SDHD (Succinate dehydrogenase [ubiquinone] cytochrome b small subunit, mitochondrial) in Sus scrofa

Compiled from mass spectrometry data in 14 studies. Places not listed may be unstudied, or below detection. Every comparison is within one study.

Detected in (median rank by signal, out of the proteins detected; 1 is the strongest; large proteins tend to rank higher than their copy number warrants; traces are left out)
jejunum [rank 770 of 3500 (1 study)]
proximal colon [rank 840 of 3500 (1 study)]
left atrium [rank 1200 of 5200 (1 study)]
liver [rank 1300 of 5600 (1 study)]
duodenum [rank 1100 of 3500 (1 study)]
kidney [rank 1100 of 3300 (1 study)]
pancreatic ductal organoids [rank 1900 of 8300 (1 study)]
right atrium [rank 1500 of 5200 (1 study)]
right ventricle [rank 1600 of 5000 (1 study)]
heart [rank 1000 of 2000 (2 studies, 1000 to 1100)]
sperm [rank 980 of 1800 (1 study)]
sperm [rank 960 of 1700 (1 study)]
stomach pylorus [rank 1300 of 3000 (1 study)]
distal colon [rank 1500 of 3200 (1 study)]
heart left ventricle [rank 1400 of 2400 (2 studies, 790 to 2000)]
left ventricle [rank 2400 of 5000 (1 study)]
caudate nucleus [rank 3200 of 5100 (1 study)]
anterior pituitary cells [rank 4100 of 6400 (1 study)]
pancreas [rank 4600 of 6900 (1 study)]